Cricetulus griseus Ribonuclease inhibitor (Rnh1)

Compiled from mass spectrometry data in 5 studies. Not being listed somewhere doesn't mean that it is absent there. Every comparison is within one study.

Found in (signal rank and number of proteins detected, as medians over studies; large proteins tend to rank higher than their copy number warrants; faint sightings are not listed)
  CHO-K1 cells [#220 of 3700 (4 studies, 170 to 480)]
  CHO-K1GS cells [#1400 of 4700 (1 study)]

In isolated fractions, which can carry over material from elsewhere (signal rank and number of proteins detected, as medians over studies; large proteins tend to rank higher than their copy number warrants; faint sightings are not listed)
  CHO cells, culture medium [#180 of 1400 (1 study)]

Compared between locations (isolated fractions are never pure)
  Cricetulus griseus CHO-K1 cells; small extracellular vesicles vs soluble host cell protein, late death phase: quantified only in EV late death (n=2)